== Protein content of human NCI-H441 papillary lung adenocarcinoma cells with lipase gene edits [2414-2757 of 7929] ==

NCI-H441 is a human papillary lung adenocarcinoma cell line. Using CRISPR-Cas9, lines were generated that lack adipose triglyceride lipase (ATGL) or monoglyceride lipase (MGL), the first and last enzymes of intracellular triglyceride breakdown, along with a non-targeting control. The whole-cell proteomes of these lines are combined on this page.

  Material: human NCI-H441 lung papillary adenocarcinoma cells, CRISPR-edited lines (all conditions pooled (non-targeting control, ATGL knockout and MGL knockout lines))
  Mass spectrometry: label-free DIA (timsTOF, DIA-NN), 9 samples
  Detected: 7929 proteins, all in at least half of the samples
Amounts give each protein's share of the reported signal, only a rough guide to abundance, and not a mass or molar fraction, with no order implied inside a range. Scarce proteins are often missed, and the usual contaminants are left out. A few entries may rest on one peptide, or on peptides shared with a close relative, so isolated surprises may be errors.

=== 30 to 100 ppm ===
Gene	Protein id	Protein name
ABCB7	O75027	Iron-sulfur clusters transporter ABCB7, mitochondrial
ABCG2	Q9UNQ0	Broad substrate specificity ATP-binding cassette transporter ABCG2
ABRAXAS2	Q15018	BRISC complex subunit Abraxas 2
ACAD8	Q9UKU7	Isobutyryl-CoA dehydrogenase, mitochondrial
ACAP2	Q15057	Arf-GAP with coiled-coil, ANK repeat and PH domain-containing protein 2
ACOT1	Q86TX2	Acyl-coenzyme A thioesterase 1
ACP6	Q9NPH0	Lysophosphatidic acid phosphatase type 6
ACSL5	Q9ULC5	Long-chain-fatty-acid--CoA ligase 5
ACSS2	Q9NR19	Acetyl-coenzyme A synthetase, cytoplasmic
AGRN	O00468	Agrin
AKT1	P31749	RAC-alpha serine/threonine-protein kinase
AP1M1	Q9BXS5	AP-1 complex subunit mu-1
AP2A2	O94973	AP-2 complex subunit alpha-2
AP3M1	Q9Y2T2	AP-3 complex subunit mu-1
APLP2	Q06481	Amyloid beta precursor like protein 2
ARFGAP1	Q8N6T3	ADP-ribosylation factor GTPase-activating protein 1
ARFGAP3	Q9NP61	ADP-ribosylation factor GTPase-activating protein 3
ARHGAP45	Q92619	Rho GTPase-activating protein 45
ARL6IP4	Q66PJ3	ADP-ribosylation factor-like protein 6-interacting protein 4
ARL8A	Q96BM9	ADP-ribosylation factor-like protein 8A
ARMC10	Q8N2F6	Armadillo repeat-containing protein 10
ARMCX3	Q9UH62	Armadillo repeat-containing X-linked protein 3
ARPIN	Q7Z6K5	Arpin
ATAD1	Q8NBU5	Outer mitochondrial transmembrane helix translocase
ATF7IP	Q6VMQ6	Activating transcription factor 7-interacting protein 1
ATG3	Q9NT62	Ubiquitin-like-conjugating enzyme ATG3
ATG5	Q9H1Y0	Autophagy protein 5
ATG7	O95352	Ubiquitin-like modifier-activating enzyme ATG7
ATP2B4	P23634	Plasma membrane calcium-transporting ATPase 4
ATP2C1	P98194	Calcium-transporting ATPase type 2C member 1
ATP6V0D1	P61421	V-type proton ATPase subunit d 1
B2M	P61769	Beta-2-microglobulin
BABAM2	Q9NXR7	BRISC and BRCA1-A complex member 2
BCAR1	P56945	Breast cancer anti-estrogen resistance protein 1
BUD31	P41223	Protein BUD31 homolog
BYSL	Q13895	Bystin
C8orf33	Q9H7E9	UPF0488 protein C8orf33
CARMIL1	Q5VZK9	F-actin-uncapping protein LRRC16A
CBFB	Q13951	Core-binding factor subunit beta
CBR3	O75828	Carbonyl reductase [NADPH] 3
CDC73	Q6P1J9	Parafibromin
CDK2	P24941	Cyclin-dependent kinase 2
CDK9	P50750	Cyclin-dependent kinase 9
CEP170	Q5SW79	Centrosomal protein of 170 kDa
CIAO1	O76071	Probable cytosolic iron-sulfur protein assembly protein CIAO1
CIAO2A	Q9H5X1	Cytosolic iron-sulfur assembly component 2A
CLPTM1	O96005	Putative lipid scramblase CLPTM1
CMAS	Q8NFW8	N-acylneuraminate cytidylyltransferase
CMTR1	Q8N1G2	Cap-specific mRNA (nucleoside-2'-O-)-methyltransferase 1
CNOT3	O75175	CCR4-NOT transcription complex subunit 3
CNOT9	Q92600	CCR4-NOT transcription complex subunit 9
COA3	Q9Y2R0	Cytochrome c oxidase assembly factor 3 homolog, mitochondrial
COG6	Q9Y2V7	Conserved oligomeric Golgi complex subunit 6
COMMD2	Q86X83	COMM domain-containing protein 2
COPS5	Q92905	COP9 signalosome complex subunit 5
COPS7B	Q9H9Q2	COP9 signalosome complex subunit 7b
COQ8A	Q8NI60	Atypical kinase COQ8A, mitochondrial
CRTAP	O75718	Cartilage-associated protein
CRYZL1	O95825	Quinone oxidoreductase-like protein 1
CTBP1	Q13363	C-terminal-binding protein 1
CTR9	Q6PD62	RNA polymerase-associated protein CTR9 homolog
CTSA	P10619	Lysosomal protective protein
CUL5	Q93034	Cullin-5
CXorf38	Q8TB03	Uncharacterized protein CXorf38
CYB5R1	Q9UHQ9	NADH-cytochrome b5 reductase 1
DBT	P11182	Lipoamide acyltransferase component of branched-chain alpha-keto acid dehydrogenase complex, mitochondrial
DCTD	P32321	Deoxycytidylate deaminase
DCTN1	Q14203	Dynactin subunit 1
DDRGK1	Q96HY6	DDRGK domain-containing protein 1
DGKA	P23743	Diacylglycerol kinase alpha
DHRS4	Q9BTZ2	Dehydrogenase/reductase SDR family member 4
DHX30	Q7L2E3	ATP-dependent RNA helicase DHX30
DHX36	Q9H2U1	ATP-dependent DNA/RNA helicase DHX36
DNAJC13	O75165	DnaJ homolog subfamily C member 13
DNAJC2	Q99543	DnaJ homolog subfamily C member 2
DNAJC7	Q99615	DnaJ homolog subfamily C member 7
DOCK5	Q9H7D0	Dedicator of cytokinesis protein 5
DUSP23	Q9BVJ7	Dual specificity protein phosphatase 23
EIF1	P41567	Eukaryotic translation initiation factor 1
EIF2B1	Q14232	Translation initiation factor eIF2B subunit alpha
ELMO3	Q96BJ8	Engulfment and cell motility protein 3
ELP3	Q9H9T3	Elongator complex protein 3
EMC4	Q5J8M3	ER membrane protein complex subunit 4
EMC8	O43402	ER membrane protein complex subunit 8
ENDOD1	O94919	Endonuclease domain-containing 1 protein
ERAL1	O75616	GTPase Era, mitochondrial
ESF1	Q9H501	ESF1 homolog
EXOC1	Q9NV70	Exocyst complex component 1
EXOSC10	Q01780	Exosome complex component 10
EXOSC5	Q9NQT4	Exosome complex component RRP46
EXOSC9	Q06265	Exosome complex component RRP45
FAM50A	Q14320	Protein FAM50A
FAR1	Q8WVX9	Fatty acyl-CoA reductase 1
FDXR	P22570	NADPH:adrenodoxin oxidoreductase, mitochondrial
FN3KRP	Q9HA64	Ketosamine-3-kinase
FNDC3B	Q53EP0	Fibronectin type III domain-containing protein 3B
FTO	Q9C0B1	Alpha-ketoglutarate-dependent dioxygenase FTO
FUCA2	Q9BTY2	Plasma alpha-L-fucosidase
GADD45GIP1	Q8TAE8	Large ribosomal subunit protein mL64
GAN	Q9H2C0	Gigaxonin
GHITM	Q9H3K2	Growth hormone-inducible transmembrane protein
GINS3	Q9BRX5	DNA replication complex GINS protein PSF3
GIPC1	O14908	PDZ domain-containing protein GIPC1
GLG1	Q92896	Golgi apparatus protein 1
GMPPA	Q96IJ6	Mannose-1-phosphate guanylyltransferase regulatory subunit alpha
GTF2A1	P52655	Transcription initiation factor IIA subunit 1
GUK1	Q16774	Guanylate kinase
GYG1	P46976	Glycogenin-1
HAX1	O00165	HCLS1-associated protein X-1
HBS1L	Q9Y450	HBS1-like protein
HDDC2	Q7Z4H3	5'-deoxynucleotidase HDDC2
HEATR3	Q7Z4Q2	HEAT repeat-containing protein 3
HEBP2	Q9Y5Z4	Heme-binding protein 2
HERC4	Q5GLZ8	Probable E3 ubiquitin-protein ligase HERC4
HNMT	P50135	Histamine N-methyltransferase
HYPK	Q9NX55	Huntingtin-interacting protein K
IL1RAP	Q9NPH3	Interleukin-1 receptor accessory protein
INCENP	Q9NQS7	Inner centromere protein
IQGAP3	Q86VI3	Ras GTPase-activating-like protein IQGAP3
IST1	P53990	IST1 homolog
IVL	P07476	Involucrin
IVNS1ABP	Q9Y6Y0	Influenza virus NS1A-binding protein
JTB	O76095	Protein JTB
KDM3B	Q7LBC6	Lysine-specific demethylase 3B
KIF1B	O60333	Kinesin-like protein KIF1B
KIF2C	Q99661	Kinesin-like protein KIF2C
KIF4A	O95239	Chromosome-associated kinesin KIF4A
L2HGDH	Q9H9P8	L-2-hydroxyglutarate dehydrogenase, mitochondrial
LAMTOR2	Q9Y2Q5	Ragulator complex protein LAMTOR2
LAS1L	Q9Y4W2	Ribosomal biogenesis protein LAS1L
LCP1	P13796	Plastin-2
LHPP	Q9H008	Phospholysine phosphohistidine inorganic pyrophosphate phosphatase
LIG1	P18858	DNA ligase 1
LIMS1	P48059	LIM and senescent cell antigen-like-containing domain protein 1
LRRC20	Q8TCA0	Leucine-rich repeat-containing protein 20
MAP7D1	Q3KQU3	MAP7 domain-containing protein 1
MAPKAPK3	Q16644	MAP kinase-activated protein kinase 3
MBOAT2	Q6ZWT7	Membrane-bound glycerophospholipid O-acyltransferase 2
MBOAT7	Q96N66	Membrane-bound acylglycerophosphatidylinositol O-acyltransferase MBOAT7
MCRIP1	C9JLW8	Mapk-regulated corepressor-interacting protein 1
MEA1	Q16626	Male-enhanced antigen 1
MELTF	P08582	Melanotransferrin
MEMO1	Q9Y316	Protein MEMO1
METAP2	P50579	Methionine aminopeptidase 2
METTL13	Q8N6R0	eEF1A lysine and N-terminal methyltransferase
METTL26	Q96S19	Methyltransferase-like 26
MIA2	Q96PC5	Melanoma inhibitory activity protein 2
MIA3	Q5JRA6	Transport and Golgi organization protein 1 homolog
MPC2	O95563	Mitochondrial pyruvate carrier 2
MPG	P29372	DNA-3-methyladenine glycosylase
MPST	P25325	3-mercaptopyruvate sulfurtransferase
MRE11	P49959	Double-strand break repair protein MRE11
MRPL14	Q6P1L8	Large ribosomal subunit protein uL14m
MRPL20	Q9BYC9	Large ribosomal subunit protein bL20m
MRPL21	Q7Z2W9	Large ribosomal subunit protein bL21m
MRPL3	P09001	Large ribosomal subunit protein uL3m
MRPL44	Q9H9J2	Large ribosomal subunit protein mL44
MRPL45	Q9BRJ2	Large ribosomal subunit protein mL45
MRPL53	Q96EL3	Large ribosomal subunit protein mL53
MRPS11	P82912	Small ribosomal subunit protein uS11m
MRPS2	Q9Y399	Small ribosomal subunit protein uS2m
MSI2	Q96DH6	RNA-binding protein Musashi homolog 2
MT-ND3	P03897	NADH-ubiquinone oxidoreductase chain 3
MTFP1	Q9UDX5	Mitochondrial fission process protein 1
MTHFS	P49914	5-formyltetrahydrofolate cyclo-ligase
MYO5B	Q9ULV0	Unconventional myosin-Vb
NACC1	Q96RE7	Nucleus accumbens-associated protein 1
NCBP2	P52298	Nuclear cap-binding protein subunit 2
NCK1	P16333	SH2/SH3 adapter protein NCK1
NCOA5	Q9HCD5	Nuclear receptor coactivator 5
NCOR2	Q9Y618	Nuclear receptor corepressor 2
NDUFB1	O75438	NADH dehydrogenase [ubiquinone] 1 beta subcomplex subunit 1
NDUFB11	Q9NX14	NADH dehydrogenase [ubiquinone] 1 beta subcomplex subunit 11, mitochondrial
NDUFS5	O43920	NADH dehydrogenase [ubiquinone] iron-sulfur protein 5
NECTIN4	Q96NY8	Nectin-4
NELFB	Q8WX92	Negative elongation factor B
NELFE	P18615	Negative elongation factor E
NEU1	Q99519	Sialidase-1
NHLRC2	Q8NBF2	NHL repeat-containing protein 2
NMI	Q13287	N-myc-interactor
NOC2L	Q9Y3T9	Nucleolar complex protein 2 homolog
NOP14	P78316	Nucleolar protein 14
NOP16	Q9Y3C1	Nucleolar protein 16
NPC1	O15118	NPC intracellular cholesterol transporter 1
NPTN	Q9Y639	Neuroplastin
NQO2	P16083	Ribosyldihydronicotinamide dehydrogenase [quinone]
NR3C1	P04150	Glucocorticoid receptor
NRBP1	Q9UHY1	Nuclear receptor-binding protein
NUP133	Q8WUM0	Nuclear pore complex protein Nup133
OCLN	Q16625	Occludin
ORMDL2	Q53FV1	ORM1-like protein 2
OSBPL10	Q9BXB5	Oxysterol-binding protein-related protein 10
OSBPL9	Q96SU4	Oxysterol-binding protein-related protein 9
OVCA2	Q8WZ82	Esterase OVCA2
PAAF1	Q9BRP4	Proteasomal ATPase-associated factor 1
PAF1	Q8N7H5	RNA polymerase II-associated factor 1 homolog
PALM2AKAP2	Q9Y2D5	PALM2-AKAP2 fusion protein
PAM16	Q9Y3D7	Mitochondrial import inner membrane translocase subunit TIM16
PARVA	Q9NVD7	Alpha-parvin
PATL1	Q86TB9	Protein PAT1 homolog 1
PAWR	Q96IZ0	PRKC apoptosis WT1 regulator protein
PCYT2	Q99447	Ethanolamine-phosphate cytidylyltransferase
PDPR	Q8NCN5	Pyruvate dehydrogenase phosphatase regulatory subunit, mitochondrial
PDRG1	Q9NUG6	p53 and DNA damage-regulated protein 1
PEPD	P12955	Xaa-Pro dipeptidase
PFKFB2	O60825	6-phosphofructo-2-kinase/fructose-2,6-bisphosphatase 2
PFKM	P08237	ATP-dependent 6-phosphofructokinase, muscle type
PHF5A	Q7RTV0	PHD finger-like domain-containing protein 5A
PIGK	Q92643	GPI-anchor transamidase
PIP4K2A	P48426	Phosphatidylinositol 5-phosphate 4-kinase type-2 alpha
PIR	O00625	Pirin
PITRM1	Q5JRX3	Presequence protease, mitochondrial
PKN1	Q16512	Serine/threonine-protein kinase N1
PLAT	P00750	Tissue-type plasminogen activator
PLEKHA5	Q9HAU0	Pleckstrin homology domain-containing family A member 5
PLPBP	O94903	Pyridoxal phosphate homeostasis protein
PM20D2	Q8IYS1	Xaa-Arg dipeptidase
POLDIP2	Q9Y2S7	Polymerase delta-interacting protein 2
POLR1A	O95602	DNA-directed RNA polymerase I subunit RPA1
POLR1F	Q3B726	DNA-directed RNA polymerase I subunit RPA43
POLR1G	O15446	DNA-directed RNA polymerase I subunit RPA34
POLR2E	P19388	DNA-directed RNA polymerases I, II, and III subunit RPABC1
PPP1CC	P36873	Serine/threonine-protein phosphatase PP1-gamma catalytic subunit
PPP1R10	Q96QC0	Serine/threonine-protein phosphatase 1 regulatory subunit 10
PPP1R8	Q12972	Nuclear inhibitor of protein phosphatase 1
PPP4R2	Q9NY27	Serine/threonine-protein phosphatase 4 regulatory subunit 2
PPP5C	P53041	Serine/threonine-protein phosphatase 5
PREB	Q9HCU5	Guanine nucleotide-exchange factor SEC12
PRKCD	Q05655	Protein kinase C delta type
PRPF3	O43395	U4/U6 small nuclear ribonucleoprotein Prp3
PSMG1	O95456	Proteasome assembly chaperone 1
PTER	Q96BW5	N-acetyltaurine hydrolase
PTGES2	Q9H7Z7	Prostaglandin E synthase 2
PTGR2	Q8N8N7	Prostaglandin reductase 2
PTPN23	Q9H3S7	Tyrosine-protein phosphatase non-receptor type 23
PUS1	Q9Y606	Pseudouridylate synthase 1 homolog
RAB23	Q9ULC3	Ras-related protein Rab-23
RAB3GAP1	Q15042	Rab3 GTPase-activating protein catalytic subunit
RAB3GAP2	Q9H2M9	Rab3 GTPase-activating protein non-catalytic subunit
RAB8A	P61006	Ras-related protein Rab-8A
RABGGTA	Q92696	Geranylgeranyl transferase type-2 subunit alpha
RAE1	P78406	mRNA export factor RAE1
RALA	P11233	Ras-related protein Ral-A
RANBP3	Q9H6Z4	Ran-binding protein 3
RBMS1	P29558	RNA-binding motif, single-stranded-interacting protein 1
RBPMS	Q93062	RNA-binding protein with multiple splicing
RCOR1	Q9UKL0	REST corepressor 1
RFC1	P35251	Replication factor C subunit 1
RIPK1	Q13546	Receptor-interacting serine/threonine-protein kinase 1
RNASEH2A	O75792	Ribonuclease H2 subunit A
RPIA	P49247	Ribose-5-phosphate isomerase
RPL7L1	Q6DKI1	Ribosomal protein uL30-like
RPP25L	Q8N5L8	Ribonuclease P protein subunit p25-like protein
RPRD2	Q5VT52	Regulation of nuclear pre-mRNA domain-containing protein 2
RPS27L	Q71UM5	Ribosomal protein eS27-like
RRAGA	Q7L523	Ras-related GTP-binding protein A
RRM1	P23921	Ribonucleoside-diphosphate reductase large subunit
RRP12	Q5JTH9	RRP12-like protein
RRP9	O43818	U3 small nucleolar RNA-interacting protein 2
RTCA	O00442	RNA 3'-terminal phosphate cyclase
S100A16	Q96FQ6	Protein S100-A16
SAE1	Q9UBE0	SUMO-activating enzyme subunit 1
SAMHD1	Q9Y3Z3	Deoxynucleoside triphosphate triphosphohydrolase SAMHD1
SAR1B	Q9Y6B6	Small COPII coat GTPase SAR1B
SCAMP2	O15127	Secretory carrier-associated membrane protein 2
SEC16A	O15027	Protein transport protein Sec16A
SEC63	Q9UGP8	Translocation protein SEC63 homolog
SERPINB5	P36952	Serpin B5
SH3PXD2B	A1X283	SH3 and PX domain-containing protein 2B
SLC12A2	P55011	Solute carrier family 12 member 2
SLC25A11	Q02978	Mitochondrial 2-oxoglutarate/malate carrier protein
SLC27A2	O14975	Long-chain fatty acid transport protein 2
SLC34A2	O95436	Sodium-dependent phosphate transport protein 2B
SLTM	Q9NWH9	SAFB-like transcription modulator
SMARCA1	P28370	SWI/SNF-related matrix-associated actin-dependent regulator of chromatin subfamily A member 1
SMARCC1	Q92922	SWI/SNF complex subunit SMARCC1
SMYD3	Q9H7B4	Histone-lysine N-methyltransferase SMYD3
SNTB1	Q13884	Beta-1-syntrophin
SNX18	Q96RF0	Sorting nexin-18
SNX6	Q9UNH7	Sorting nexin-6
SPINT2	O43291	Kunitz-type protease inhibitor 2
SREK1	Q8WXA9	Splicing regulatory glutamine/lysine-rich protein 1
SRPK1	Q96SB4	SRSF protein kinase 1
SRPK2	P78362	SRSF protein kinase 2
SRRM1	Q8IYB3	Serine/arginine repetitive matrix protein 1
STAT3	P40763	Signal transducer and activator of transcription 3
STX6	O43752	Syntaxin-6
STXBP2	Q15833	Syntaxin-binding protein 2
SURF1	Q15526	Surfeit locus protein 1
TACC3	Q9Y6A5	Transforming acidic coiled-coil-containing protein 3
TARS2	Q9BW92	Threonine--tRNA ligase, mitochondrial
TBC1D24	Q9ULP9	TBC1 domain family member 24
TBC1D9B	Q66K14	TBC1 domain family member 9B
TBL2	Q9Y4P3	Transducin beta-like protein 2
TBRG4	Q969Z0	FAST kinase domain-containing protein 4
THG1L	Q9NWX6	Probable tRNA(His) guanylyltransferase
THOC6	Q86W42	THO complex subunit 6
THUMPD1	Q9NXG2	THUMP domain-containing protein 1
THUMPD3	Q9BV44	tRNA (guanine(6)-N(2))-methyltransferase THUMP3
TIMM22	Q9Y584	Mitochondrial import inner membrane translocase subunit Tim22
TIMM8B	Q9Y5J9	Mitochondrial import inner membrane translocase subunit Tim8 B
TLE1	Q04724	Transducin-like enhancer protein 1
TMA16	Q96EY4	Translation machinery-associated protein 16
TMBIM6	P55061	Bax inhibitor 1
TMED1	Q13445	Transmembrane emp24 domain-containing protein 1
TMEM11	P17152	Transmembrane protein 11, mitochondrial
TMEM30A	Q9NV96	Cell cycle control protein 50A
TMEM70	Q9BUB7	Transmembrane protein 70, mitochondrial
TMEM87A	Q8NBN3	Transmembrane protein 87A
TMT1B	Q6UX53	Thiol S-methyltransferase TMT1B
TOP2B	Q02880	DNA topoisomerase 2-beta
TP53RK	Q96S44	EKC/KEOPS complex subunit TP53RK
TPD52L1	Q16890	Tumor protein D53
TPM2	P07951	Tropomyosin beta chain
TRAM1	Q15629	Translocating chain-associated membrane protein 1
TRIM2	Q9C040	Tripartite motif-containing protein 2
TRIP10	Q15642	Cdc42-interacting protein 4
TRMT10C	Q7L0Y3	tRNA methyltransferase 10 homolog C
TSC22D2	O75157	TSC22 domain family protein 2
TUBGCP4	Q9UGJ1	Gamma-tubulin complex component 4
TXNIP	Q9H3M7	Thioredoxin-interacting protein
UBA3	Q8TBC4	NEDD8-activating enzyme E1 catalytic subunit
UBA5	Q9GZZ9	Ubiquitin-like modifier-activating enzyme 5
UBE2O	Q9C0C9	(E3-independent) E2 ubiquitin-conjugating enzyme
UBLCP1	Q8WVY7	Ubiquitin-like domain-containing CTD phosphatase 1
UQCC2	Q9BRT2	Ubiquinol-cytochrome c reductase complex assembly factor 2
USP8	P40818	Ubiquitin carboxyl-terminal hydrolase 8
USP9X	Q93008	Ubiquitin carboxyl-terminal hydrolase 9X
UTP15	Q8TED0	U3 small nucleolar RNA-associated protein 15 homolog
UTRN	P46939	Utrophin
VPS25	Q9BRG1	Vacuolar protein-sorting-associated protein 25
WASH3P/WASH2P	C4AMC7	Putative WAS protein family homolog 3
WDHD1	O75717	WD repeat and HMG-box DNA-binding protein 1
WDR11	Q9BZH6	WD repeat-containing protein 11
WDR3	Q9UNX4	WD repeat-containing protein 3
WDR33	Q9C0J8	pre-mRNA 3' end processing protein WDR33
WDR43	Q15061	WD repeat-containing protein 43
WDR5	P61964	WD repeat-containing protein 5
WLS	Q5T9L3	Protein wntless homolog
YME1L1	Q96TA2	ATP-dependent zinc metalloprotease YME1L1
ZC3H14	Q6PJT7	Zinc finger CCCH domain-containing protein 14
ZC3HC1	Q86WB0	Zinc finger C3HC-type protein 1
ZCCHC8	Q6NZY4	Zinc finger CCHC domain-containing protein 8
ZW10	O43264	Centromere/kinetochore protein zw10 homolog